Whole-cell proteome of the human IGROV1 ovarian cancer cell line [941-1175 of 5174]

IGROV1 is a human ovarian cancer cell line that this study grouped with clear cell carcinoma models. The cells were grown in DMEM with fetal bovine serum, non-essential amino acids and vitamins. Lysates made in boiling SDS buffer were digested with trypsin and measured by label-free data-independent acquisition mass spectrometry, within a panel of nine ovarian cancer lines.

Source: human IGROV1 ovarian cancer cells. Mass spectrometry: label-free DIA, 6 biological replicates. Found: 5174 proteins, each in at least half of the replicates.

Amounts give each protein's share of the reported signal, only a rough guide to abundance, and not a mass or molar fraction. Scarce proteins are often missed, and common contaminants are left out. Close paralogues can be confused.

941. Ragulator complex protein LAMTOR1 (LAMTOR1) [Q6IAA8]	0.016%
942. sn-1-specific diacylglycerol lipase ABHD11 (ABHD11) [Q8NFV4]	0.016%
943. Aldehyde dehydrogenase, mitochondrial (ALDH2) [P05091]	0.016%
944. Replication factor C subunit 5 (RFC5) [P40937]	0.016%
945. 28 kDa heat- and acid-stable phosphoprotein (PDAP1) [Q13442]	0.016%
946. ADP-ribosylation factor 4 (ARF4) [P18085]	0.016%
947. ATPase family AAA domain-containing protein 3B (ATAD3B/ATAD3A) [Q5T9A4]	0.016%
948. Zinc finger CCCH domain-containing protein 11A (ZC3H11A) [O75152]	0.016%
949. Ribonuclease T2 (RNASET2) [O00584]	0.016%
950. AP-2 complex subunit alpha-2 (AP2A2) [O94973]	0.016%
951. L-aminoadipate-semialdehyde dehydrogenase-phosphopantetheinyl transferase (AASDHPPT) [Q9NRN7]	0.016%
952. Small glutamine-rich tetratricopeptide repeat-containing protein alpha (SGTA) [O43765]	0.016%
953. Transmembrane protein 106B (TMEM106B) [Q9NUM4]	0.016%
954. Spectrin alpha chain, non-erythrocytic 1 (SPTAN1) [Q13813]	0.016%
955. Vacuolar protein sorting-associated protein 29 (VPS29) [Q9UBQ0]	0.016%
956. Metastasis-associated protein MTA2 (MTA2) [O94776]	0.016%
957. Coronin-1B (CORO1B) [Q9BR76]	0.016%
958. cAMP-dependent protein kinase type II-alpha regulatory subunit (PRKAR2A) [P13861]	0.016%
959. Cytochrome b5 type B (CYB5B) [O43169]	0.016%
960. TATA-binding protein-associated factor 2N (TAF15) [Q92804]	0.016%
961. Eukaryotic translation initiation factor 3 subunit E (EIF3E) [P60228]	0.016%
962. Growth hormone-inducible transmembrane protein (GHITM) [Q9H3K2]	0.016%
963. 26S proteasome non-ATPase regulatory subunit 7 (PSMD7) [P51665]	0.016%
964. Rho GTPase-activating protein 1 (ARHGAP1) [Q07960]	0.016%
965. Synaptogyrin-2 (SYNGR2) [O43760]	0.016%
966. Bleomycin hydrolase (BLMH) [Q13867]	0.016%
967. Peptidyl-prolyl cis-trans isomerase D (PPID) [Q08752]	0.016%
968. Cordon-bleu protein-like 1 (COBLL1) [Q53SF7]	0.016%
969. Protein LYRIC (MTDH) [Q86UE4]	0.016%
970. Ran GTPase-activating protein 1 (RANGAP1) [P46060]	0.015%
971. Peptidyl-prolyl cis-trans isomerase NIMA-interacting 1 (PIN1) [Q13526]	0.015%
972. Delta(24)-sterol reductase (DHCR24) [Q15392]	0.015%
973. Sorting nexin-5 (SNX5) [Q9Y5X3]	0.015%
974. Anamorsin (CIAPIN1) [Q6FI81]	0.015%
975. Vigilin (HDLBP) [Q00341]	0.015%
976. FAST kinase domain-containing protein 4 (TBRG4) [Q969Z0]	0.015%
977. ADP-ribosylation factor 6 (ARF6) [P62330]	0.015%
978. DNA-directed RNA polymerases I and III subunit RPAC1 (POLR1C) [O15160]	0.015%
979. Unconventional myosin-Id (MYO1D) [O94832]	0.015%
980. Spondin-1 (SPON1) [Q9HCB6]	0.015%
981. Eukaryotic translation initiation factor 3 subunit D (EIF3D) [O15371]	0.015%
982. Glycylpeptide N-tetradecanoyltransferase 1 (NMT1) [P30419]	0.015%
983. ATP-dependent RNA helicase DDX42 (DDX42) [Q86XP3]	0.015%
984. CTP synthase 1 (CTPS1) [P17812]	0.015%
985. Small ribosomal subunit protein eS24 (RPS24) [P62847]	0.015%
986. Cysteine and glycine-rich protein 1 (CSRP1) [P21291]	0.015%
987. eIF5-mimic protein 2 (BZW1) [Q7L1Q6]	0.015%
988. Regulator of nonsense transcripts 1 (UPF1) [Q92900]	0.015%
989. Eukaryotic translation initiation factor 3 subunit G (EIF3G) [O75821]	0.015%
990. Gasdermin-D (GSDMD) [P57764]	0.015%
991. Crk-like protein (CRKL) [P46109]	0.015%
992. Ribosome maturation protein SBDS (SBDS) [Q9Y3A5]	0.015%
993. Peptidyl-prolyl cis-trans isomerase FKBP8 (FKBP8) [Q14318]	0.015%
994. Tyrosine-protein kinase BAZ1B (BAZ1B) [Q9UIG0]	0.015%
995. Serine-threonine kinase receptor-associated protein (STRAP) [Q9Y3F4]	0.015%
996. Serine/threonine-protein phosphatase 2A 55 kDa regulatory subunit B alpha isoform (PPP2R2A) [P63151]	0.015%
997. Heat shock 70 kDa protein 4L (HSPA4L) [O95757]	0.015%
998. Ras-related protein Rab-6A (RAB6A) [P20340]	0.015%
999. Hexokinase-1 (HK1) [P19367]	0.015%
1000. ERO1-like protein alpha (ERO1A) [Q96HE7]	0.015%
1001. NADH dehydrogenase [ubiquinone] iron-sulfur protein 7, mitochondrial (NDUFS7) [O75251]	0.015%
1002. Radixin (RDX) [P35241]	0.015%
1003. Exportin-1 (XPO1) [O14980]	0.015%
1004. GTPase NRas (NRAS/KRAS) [P01111]	0.015%
1005. Microtubule-associated protein RP/EB family member 1 (MAPRE1) [Q15691]	0.015%
1006. Large ribosomal subunit protein bL19m (MRPL19) [P49406]	0.015%
1007. Nuclear pore complex protein Nup85 (NUP85) [Q9BW27]	0.015%
1008. Cell division cycle and apoptosis regulator protein 1 (CCAR1) [Q8IX12]	0.015%
1009. Sterol carrier protein 2 (SCP2) [P22307]	0.015%
1010. Cytoplasmic FMR1-interacting protein 1 (CYFIP1) [Q7L576]	0.015%
1011. Protein transport protein Sec61 subunit alpha isoform 1 (SEC61A1) [P61619]	0.015%
1012. NADH dehydrogenase [ubiquinone] flavoprotein 1, mitochondrial (NDUFV1) [P49821]	0.015%
1013. V-type proton ATPase subunit B, brain isoform (ATP6V1B2) [P21281]	0.015%
1014. Caspase-3 (CASP3) [P42574]	0.015%
1015. Nardilysin (NRDC) [O43847]	0.015%
1016. Serine--tRNA ligase, cytoplasmic (SARS1) [P49591]	0.015%
1017. H/ACA ribonucleoprotein complex subunit 2 (NHP2) [Q9NX24]	0.015%
1018. 26S proteasome non-ATPase regulatory subunit 11 (PSMD11) [O00231]	0.015%
1019. Protein mago nashi homolog (MAGOH/MAGOHB) [P61326]	0.015%
1020. 5'-AMP-activated protein kinase catalytic subunit alpha-1 (PRKAA1) [Q13131]	0.015%
1021. Eukaryotic translation initiation factor 1A, X-chromosomal (EIF1AX) [P47813]	0.015%
1022. Glycogen [starch] synthase, muscle (GYS1) [P13807]	0.015%
1023. U6 snRNA-associated Sm-like protein LSm8 (LSM8) [O95777]	0.015%
1024. Succinate dehydrogenase [ubiquinone] flavoprotein subunit, mitochondrial (SDHA) [P31040]	0.015%
1025. Apoptosis-inducing factor 1, mitochondrial (AIFM1) [O95831]	0.015%
1026. Proteasome inhibitor PI31 subunit (PSMF1) [Q92530]	0.015%
1027. Patatin-like phospholipase domain-containing protein 6 (PNPLA6) [Q8IY17]	0.015%
1028. Notchless protein homolog 1 (NLE1) [Q9NVX2]	0.015%
1029. Ornithine aminotransferase, mitochondrial (OAT) [P04181]	0.015%
1030. Nuclear pore membrane glycoprotein 210 (NUP210) [Q8TEM1]	0.015%
1031. Sulfate transporter (SLC26A2) [P50443]	0.015%
1032. Zinc phosphodiesterase ELAC protein 2 (ELAC2) [Q9BQ52]	0.015%
1033. Charged multivesicular body protein 4b (CHMP4B) [Q9H444]	0.015%
1034. Thymidylate kinase (DTYMK) [P23919]	0.015%
1035. THO complex subunit 4 (ALYREF) [Q86V81]	0.015%
1036. Endoplasmic reticulum resident protein 44 (ERP44) [Q9BS26]	0.015%
1037. S-adenosylhomocysteine hydrolase-like protein 1 (AHCYL1/AHCYL2) [O43865]	0.015%
1038. Paired box protein Pax-8 (PAX8) [Q06710]	0.015%
1039. ATP-binding cassette sub-family E member 1 (ABCE1) [P61221]	0.015%
1040. Cleavage and polyadenylation specificity factor subunit 1 (CPSF1) [Q10570]	0.014%
1041. Cytoplasmic dynein 1 light intermediate chain 2 (DYNC1LI2) [O43237]	0.014%
1042. Tumor protein D52 (TPD52) [P55327]	0.014%
1043. Nicastrin (NCSTN) [Q92542]	0.014%
1044. Structural maintenance of chromosomes protein 2 (SMC2) [O95347]	0.014%
1045. EH domain-containing protein 1 (EHD1) [Q9H4M9]	0.014%
1046. Transmembrane 9 superfamily member 4 (TM9SF4) [Q92544]	0.014%
1047. Intermembrane lipid transfer protein VPS13C (VPS13C) [Q709C8]	0.014%
1048. Proteasome adapter and scaffold protein ECM29 (ECPAS) [Q5VYK3]	0.014%
1049. Coronin-1C (CORO1C) [Q9ULV4]	0.014%
1050. Inactive C-alpha-formylglycine-generating enzyme 2 (SUMF2) [Q8NBJ7]	0.014%
1051. Mini-chromosome maintenance complex-binding protein (MCMBP) [Q9BTE3]	0.014%
1052. U1 small nuclear ribonucleoprotein A (SNRPA) [P09012]	0.014%
1053. Spliceosome RNA helicase DDX39B (DDX39B) [Q13838]	0.014%
1054. Splicing factor 3A subunit 1 (SF3A1) [Q15459]	0.014%
1055. Cell division cycle 5-like protein (CDC5L) [Q99459]	0.014%
1056. Ras-related protein Rab-14 (RAB14) [P61106]	0.014%
1057. Cathepsin Z (CTSZ) [Q9UBR2]	0.014%
1058. Mitotic spindle assembly checkpoint protein MAD2A (MAD2L1) [Q13257]	0.014%
1059. V-type proton ATPase subunit E 1 (ATP6V1E1) [P36543]	0.014%
1060. Zinc finger CCCH domain-containing protein 18 (ZC3H18) [Q86VM9]	0.014%
1061. Laminin subunit alpha-5 (LAMA5) [O15230]	0.014%
1062. Coiled-coil domain-containing protein 134 (CCDC134) [Q9H6E4]	0.014%
1063. Transcriptional coactivator YAP1 (YAP1) [P46937]	0.014%
1064. FAS-associated factor 2 (FAF2) [Q96CS3]	0.014%
1065. Serrate RNA effector molecule homolog (SRRT) [Q9BXP5]	0.014%
1066. Surfeit locus protein 4 (SURF4) [O15260]	0.014%
1067. Transmembrane emp24 domain-containing protein 10 (TMED10) [P49755]	0.014%
1068. PDZ and LIM domain protein 7 (PDLIM7) [Q9NR12]	0.014%
1069. H/ACA ribonucleoprotein complex subunit 1 (GAR1) [Q9NY12]	0.014%
1070. General transcription factor 3C polypeptide 1 (GTF3C1) [Q12789]	0.014%
1071. Importin subunit alpha-7 (KPNA6) [O60684]	0.014%
1072. Ubiquitin-conjugating enzyme E2 D3 (UBE2D3/UBE2D2) [P61077]	0.014%
1073. Protein kinase C and casein kinase substrate in neurons protein 2 (PACSIN2) [Q9UNF0]	0.014%
1074. F-actin-capping protein subunit alpha-1 (CAPZA1) [P52907]	0.014%
1075. Caveolae-associated protein 1 (CAVIN1) [Q6NZI2]	0.014%
1076. Inosine-5'-monophosphate dehydrogenase 2 (IMPDH2) [P12268]	0.014%
1077. 17-beta-hydroxysteroid dehydrogenase type 2 (HSD17B2) [P37059]	0.014%
1078. Proteasome subunit beta type-2 (PSMB2) [P49721]	0.014%
1079. Ubiquitin carboxyl-terminal hydrolase 9X (USP9X) [Q93008]	0.014%
1080. Plastin-2 (LCP1/PLS3) [P13796]	0.014%
1081. Nuclear pore complex protein Nup205 (NUP205) [Q92621]	0.014%
1082. Translin (TSN) [Q15631]	0.014%
1083. DnaJ homolog subfamily A member 1 (DNAJA1) [P31689]	0.014%
1084. Guanine deaminase (GDA) [Q9Y2T3]	0.014%
1085. Histone-arginine methyltransferase CARM1 (CARM1) [Q86X55]	0.014%
1086. Ubiquitin-conjugating enzyme E2 E1 (UBE2E1/UBE2E2) [P51965]	0.014%
1087. Tubulin beta-3 chain (TUBB3) [Q13509]	0.014%
1088. Cullin-1 (CUL1) [Q13616]	0.014%
1089. PEST proteolytic signal-containing nuclear protein (PCNP) [Q8WW12]	0.014%
1090. Eukaryotic translation elongation factor 1 epsilon-1 (EEF1E1) [O43324]	0.014%
1091. Heterogeneous nuclear ribonucleoprotein A/B (HNRNPAB) [Q99729]	0.014%
1092. Acetyl-CoA acetyltransferase, cytosolic (ACAT2) [Q9BWD1]	0.014%
1093. Adenylosuccinate lyase (ADSL) [P30566]	0.014%
1094. Calcium/calmodulin-dependent protein kinase type II subunit delta (CAMK2D) [Q13557]	0.014%
1095. V-type proton ATPase catalytic subunit A (ATP6V1A) [P38606]	0.014%
1096. Protein lin-7 homolog C (LIN7C) [Q9NUP9]	0.014%
1097. Tripeptidyl-peptidase 2 (TPP2) [P29144]	0.014%
1098. Structural maintenance of chromosomes protein 4 (SMC4) [Q9NTJ3]	0.014%
1099. Serine/threonine-protein kinase MRCK beta (CDC42BPB) [Q9Y5S2]	0.014%
1100. Myeloid-derived growth factor (MYDGF) [Q969H8]	0.014%
1101. Fermitin family homolog 2 (FERMT2) [Q96AC1]	0.013%
1102. Protein phosphatase inhibitor 2 (PPP1R2) [P41236]	0.013%
1103. Cartilage-associated protein (CRTAP) [O75718]	0.013%
1104. Methionine adenosyltransferase 2 subunit beta (MAT2B) [Q9NZL9]	0.013%
1105. RNA-binding protein 8A (RBM8A) [Q9Y5S9]	0.013%
1106. Mitochondrial import receptor subunit TOM22 homolog (TOMM22) [Q9NS69]	0.013%
1107. Cytoplasmic dynein 1 intermediate chain 2 (DYNC1I2) [Q13409]	0.013%
1108. Eukaryotic translation initiation factor 2 subunit 2 (EIF2S2) [P20042]	0.013%
1109. NADH dehydrogenase [ubiquinone] 1 beta subcomplex subunit 9 (NDUFB9) [Q9Y6M9]	0.013%
1110. Thioredoxin reductase 1, cytoplasmic (TXNRD1) [Q16881]	0.013%
1111. Tubulin-folding cofactor B (TBCB) [Q99426]	0.013%
1112. Transformer-2 protein homolog alpha (TRA2A) [Q13595]	0.013%
1113. ATP-dependent RNA helicase DHX30 (DHX30) [Q7L2E3]	0.013%
1114. Ataxin-10 (ATXN10) [Q9UBB4]	0.013%
1115. Rap1 GTPase-activating protein 2 (RAP1GAP2) [Q684P5]	0.013%, found in 4 of 6
1116. Branched-chain-amino-acid aminotransferase, mitochondrial (BCAT2) [O15382]	0.013%
1117. Dolichol-phosphate mannosyltransferase subunit 1 (DPM1) [O60762]	0.013%
1118. Double-stranded RNA-binding protein Staufen homolog 1 (STAU1) [O95793]	0.013%
1119. Coatomer subunit zeta-1 (COPZ1) [P61923]	0.013%
1120. Xaa-Pro dipeptidase (PEPD) [P12955]	0.013%
1121. Guanine nucleotide-binding protein G(I)/G(S)/G(T) subunit beta-2 (GNB2) [P62879]	0.013%
1122. Programmed cell death protein 4 (PDCD4) [Q53EL6]	0.013%
1123. Mediator of DNA damage checkpoint protein 1 (MDC1) [Q14676]	0.013%
1124. DnaJ homolog subfamily B member 1 (DNAJB1) [P25685]	0.013%
1125. Sialidase-1 (NEU1) [Q99519]	0.013%
1126. Importin-9 (IPO9) [Q96P70]	0.013%
1127. E3 ubiquitin-protein ligase HUWE1 (HUWE1) [Q7Z6Z7]	0.013%
1128. Caprin-1 (CAPRIN1) [Q14444]	0.013%
1129. Serine/arginine-rich splicing factor 10 (SRSF10) [O75494]	0.013%
1130. Collectin-12 (COLEC12) [Q5KU26]	0.013%
1131. Sorting nexin-27 (SNX27) [Q96L92]	0.013%
1132. CDKN2A-interacting protein (CDKN2AIP) [Q9NXV6]	0.013%
1133. Spliceosome associated factor 3, U4/U6 recycling protein (SART3) [Q15020]	0.013%
1134. Histone H1.1 (H1-1) [Q02539]	0.013%
1135. Far upstream element-binding protein 3 (FUBP3) [Q96I24]	0.013%
1136. Translation initiation factor eIF2B subunit delta (EIF2B4) [Q9UI10]	0.013%
1137. Sorting nexin-3 (SNX3) [O60493]	0.013%
1138. Cysteine--tRNA ligase, cytoplasmic (CARS1) [P49589]	0.013%
1139. Phosphopentomutase (PGM2) [Q96G03]	0.013%
1140. Eukaryotic translation initiation factor 3 subunit L (EIF3L) [Q9Y262]	0.013%
1141. Protein-L-isoaspartate(D-aspartate) O-methyltransferase (PCMT1) [P22061]	0.013%
1142. ATP-binding cassette sub-family F member 1 (ABCF1) [Q8NE71]	0.013%
1143. Importin-7 (IPO7) [O95373]	0.013%
1144. Replication factor C subunit 4 (RFC4) [P35249]	0.013%
1145. Proline dehydrogenase 1, mitochondrial (PRODH) [O43272]	0.013%
1146. Malectin (MLEC) [Q14165]	0.013%
1147. Proteasome activator complex subunit 3 (PSME3) [P61289]	0.013%
1148. Eukaryotic translation initiation factor 4B (EIF4B) [P23588]	0.013%
1149. Collagen alpha-2(IV) chain (COL4A2) [P08572]	0.013%
1150. Vesicle-fusing ATPase (NSF) [P46459]	0.013%
1151. Carboxypeptidase D (CPD) [O75976]	0.013%
1152. Ubiquitin carboxyl-terminal hydrolase 7 (USP7) [Q93009]	0.013%
1153. High mobility group protein HMGI-C (HMGA2) [P52926]	0.013%
1154. 182 kDa tankyrase-1-binding protein (TNKS1BP1) [Q9C0C2]	0.013%
1155. Probable ATP-dependent RNA helicase DDX46 (DDX46) [Q7L014]	0.013%
1156. Probable glutathione peroxidase 8 (GPX8) [Q8TED1]	0.013%
1157. Peptidyl-prolyl cis-trans isomerase FKBP10 (FKBP10) [Q96AY3]	0.013%
1158. Nuclear cap-binding protein subunit 1 (NCBP1) [Q09161]	0.013%
1159. Calpain small subunit 1 (CAPNS1) [P04632]	0.013%
1160. Plastin-1 (PLS1) [Q14651]	0.013%
1161. Adhesion G protein-coupled receptor L2 (ADGRL2) [O95490]	0.013%
1162. Protein transport protein Sec23A (SEC23A) [Q15436]	0.013%
1163. Keratin, type I cytoskeletal 19 (KRT19) [P08727]	0.013%
1164. Isovaleryl-CoA dehydrogenase, mitochondrial (IVD) [P26440]	0.013%
1165. CCAAT/enhancer-binding protein zeta (CEBPZ) [Q03701]	0.013%
1166. Transmembrane protein 33 (TMEM33) [P57088]	0.013%
1167. DNA repair protein XRCC1 (XRCC1) [P18887]	0.013%
1168. Ubiquitin-like domain-containing CTD phosphatase 1 (UBLCP1) [Q8WVY7]	0.013%
1169. Heat shock 70 kDa protein 6 (HSPA6) [P17066]	0.013%
1170. Paraspeckle component 1 (PSPC1) [Q8WXF1]	0.013%
1171. Enoyl-CoA hydratase, mitochondrial (ECHS1) [P30084]	0.013%
1172. Thioredoxin-like protein 1 (TXNL1) [O43396]	0.013%
1173. Leucine-rich repeat-containing protein 47 (LRRC47) [Q8N1G4]	0.013%
1174. Protein phosphatase 1 regulatory subunit 14B (PPP1R14B) [Q96C90]	0.013%
1175. Putative phospholipase B-like 2 (PLBD2) [Q8NHP8]	0.013%